**Sus scrofa XP_020930257.1, septin-2 isoform X2**

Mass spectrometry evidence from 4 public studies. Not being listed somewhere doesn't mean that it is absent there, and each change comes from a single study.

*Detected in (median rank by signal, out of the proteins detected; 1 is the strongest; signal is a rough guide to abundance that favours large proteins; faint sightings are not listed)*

muscle satellite cells; rank 230 of 2700 (1 study)
maxillary alveolar bone; rank 260 of 430 (1 study)
mandibular alveolar bone; rank 250 of 400 (1 study)
skeletal muscle (thigh); rank 660 of 1700 (1 study)
heart; rank 670 of 1700 (1 study)
skeletal muscle (upper arm); rank 670 of 1600 (1 study)
skeletal muscle; rank 730 of 1800 (2 studies, 710 to 750)

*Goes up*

skeletal muscle of domestic pigs; DMD exon 52 deletion vs wild type, younger than 1 week: 1.6-fold (n=4)